== Anionic metabolites in whole brain hemispheres of untreated Long Evans rats (negative-mode LC-MS) ==

Untreated Long Evans rats served as controls in an experiment on cocaine exposure and withdrawal; their left brain hemispheres were rinsed in cold saline and snap frozen in liquid nitrogen. Extracts were analysed by reversed-phase LC-MS in negative ion mode, which suits organic acids, sugar phosphates and acidic amino acids.

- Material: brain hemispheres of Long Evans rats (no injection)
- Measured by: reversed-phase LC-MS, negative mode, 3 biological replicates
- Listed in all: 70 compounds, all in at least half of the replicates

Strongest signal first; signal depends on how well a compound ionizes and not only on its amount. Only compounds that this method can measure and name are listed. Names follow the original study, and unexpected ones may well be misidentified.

rank	compound
1	N-Acetylaspartic acid
2	Glyceraldehyde or Lactic acid
3	Glutamic acid
4	Aspartic acid
5	Malic acid
6	Taurine
7	Hypoxanthine
8	Xanthine
9	Glutamine
10	Pyroglutamic acid
11	N-Acetylaspartylglutamic acid
12	Creatine
13	Glutathione
14	Ascorbic acid
15	Glucose or Fructose
16	Citric acid
17	Ribose 5-phosphate or Ribulose 5-phosphate
18	Succinic acid
19	Glycerol 2-phosphate or Glycerol 3-phosphate
20	Dihydroxyacetone phosphate
21	Sarcosine or beta-Alanine
22	Uridine
23	Uracil
24	LPE 18:1
25	N-Acetylneuraminic acid
26	Fumaric acid
27	Tryptophan
28	Guanosine
29	Glyceric acid
30	LPE 22:6
31	N-Acetylglutamic acid
32	Threonine or Homoserine
33	3-Hydroxy-3-methylglutaric acid
34	Tyrosine
35	LPE 20:4
36	Cytidine
37	Sulfoacetaldehyde
38	Arachidonic acid
39	Isocitric acid
40	Gluconic acid or Gulonolactone
41	Glycolic acid
42	Phosphoethanolamine
43	CMP
44	2-Hydroxyisobutyric acid
45	2-Phosphoglyceric acid
46	Nicotinamide
47	Homovanillic acid
48	Cysteinesulfinic acid
49	N-Acetylalanine
50	Glucaric acid
51	Adenine
52	N-Methylglutamic acid
53	N-Amidinoaspartic acid
54	Uric acid
55	LPE 18:0
56	3-Methyladipic acid
57	LPC 18:1
58	Leucine
59	LPE 16:0
60	Ethylmalonic acid
61	Pyridoxal
62	4-Guanidinobutanoic acid
63	Docosahexaenoic acid
64	Pentose
65	Citramalic acid
66	Isoleucine
67	Azelaic acid
68	Tartaric acid
69	Linoleic acid
70	LPE P-18:1

N-acetylaspartate dominates, followed by the lactate/glyceraldehyde feature, glutamate and aspartate, a pattern typical of neural tissue; the related neuropeptide N-acetylaspartylglutamate is also detected. Lactate rises quickly in brain after death, so its level depends on how fast tissue was frozen. Several tricarboxylic acid cycle intermediates (malate, citrate, succinate, fumarate) and glycolytic phosphates are detected alongside antioxidants glutathione and ascorbate.